**Danio rerio Threonyl-tRNA synthetase (tars) [A2BIM7]**

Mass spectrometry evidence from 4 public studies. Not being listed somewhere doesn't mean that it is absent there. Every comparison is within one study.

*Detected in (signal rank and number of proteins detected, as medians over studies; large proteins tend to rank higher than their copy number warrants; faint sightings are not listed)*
  larval trunk | rank 820 of 5700 (1 study)
  ventricle | rank 1300 of 5000 (1 study)
  larva | rank 680 of 1300 (1 study)
  atrium | rank 1400 of 5300 (1 study)
  endothelial cells | rank 1200 of 2000 (1 study)

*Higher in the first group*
  eif2b3 knockout vs wild type, in deyolked whole zebrafish larvae: 1.5× (n=3)